## Propionyl-CoA carboxylase subunit alpha (PCCA), Oryctolagus cuniculus [A0A5F9CEF1]

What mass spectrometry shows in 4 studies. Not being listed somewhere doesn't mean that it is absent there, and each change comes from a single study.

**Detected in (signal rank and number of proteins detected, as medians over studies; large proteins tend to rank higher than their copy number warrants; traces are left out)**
heart left ventricle	no. 310 of 4300 (1 study)
liver (Oryctolagus cuniculus with Rabbit haemorrhagic disease virus)	no. 280 of 1200 (1 study)
liver	no. 360 of 800 (3 studies, 360 to 430)